# Scamp2 (Secretory carrier-associated membrane protein) in Rattus norvegicus

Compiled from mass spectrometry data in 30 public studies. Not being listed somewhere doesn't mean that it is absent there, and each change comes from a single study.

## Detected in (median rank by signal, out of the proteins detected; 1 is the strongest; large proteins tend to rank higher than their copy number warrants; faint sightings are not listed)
• blood; no. 260 of 1400 (1 study)
• cultured neuronal cells; no. 1300 of 6300 (1 study)
• cardiomyocytes; no. 1200 of 4000 (1 study)
• Sertoli cells; no. 1300 of 4400 (1 study)
• kidney; no. 1600 of 6200 (4 studies, 1300 to 2300)
• spermatocytes; no. 1600 of 4300 (1 study)
• lung; no. 2200 of 7600 (2 studies, 1400 to 3100)
• spermatids; no. 1800 of 4200 (1 study)
• biotube graft; no. 1100 of 1600 (1 study)
• thymus; no. 1900 of 3800 (1 study)
• submandibular gland; no. 2100 of 4700 (1 study)
• prostate; no. 2000 of 3900 (1 study)
• testis; no. 2200 of 4400 (2 studies, 1700 to 2700)
• INS-1E cells; no. 3600 of 10000 (1 study)
• left atrium; no. 2700 of 5600 (1 study)
• NR8383 cells; no. 2900 of 6000 (1 study)
• cerebral cortex; no. 2400 of 3900 (1 study)
• right atrium; no. 3100 of 5700 (1 study)
• R28 cells; no. 2800 of 4200 (1 study)
• hippocampus; no. 3100 of 5200 (2 studies, 2700 to 3500)
• left ventricle; no. 3200 of 5400 (1 study)
• cortical neurons; no. 3000 of 4700 (1 study)
• atrial cardiomyocytes; no. 3000 of 4400 (1 study)
• heart; no. 3600 of 6400 (3 studies, 2900 to 4300)
• right ventricle; no. 3300 of 5300 (1 study)
• trigeminal ganglion; no. 3200 of 4800 (1 study)
• bone marrow mesenchymal stromal cells; no. 4200 of 7300 (1 study)

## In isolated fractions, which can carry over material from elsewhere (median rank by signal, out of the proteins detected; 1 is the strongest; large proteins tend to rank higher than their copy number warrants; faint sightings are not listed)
• brain, synaptic vesicles; no. 610 of 3200 (1 study)
• L6 myoblasts, membranes; no. 1300 of 6200 (1 study)
• liver, microsomes; no. 1600 of 5400 (1 study)
• INS-1E cells, membranes; no. 2700 of 9300 (1 study)

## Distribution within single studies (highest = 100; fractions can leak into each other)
• kidney 100, testis 79, lung 61, skeletal muscle 31
• fractions of INS-1E cells: membranes 100, whole 69, nucleus 21, cytoplasm 11

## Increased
• NHE6 knockout vs wild type — hippocampus of young (1.5-month-old) male rats — 1.4× (n=7)
• NHE6 knockout vs wild type — hippocampus of 8.5-month-old male rats — 1.3× (n=7)

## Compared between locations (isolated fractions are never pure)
• cytoplasm vs total lysate — Rattus norvegicus INS-1E cells — 7.7× lower (n=3)
• nucleus vs total lysate — Rattus norvegicus INS-1E cells — 3.3× lower (n=3)
• lung vs kidney — Rattus norvegicus — 1.7× lower (n=4)
• leg muscle vs kidney — Rattus norvegicus — 3× lower (n=4)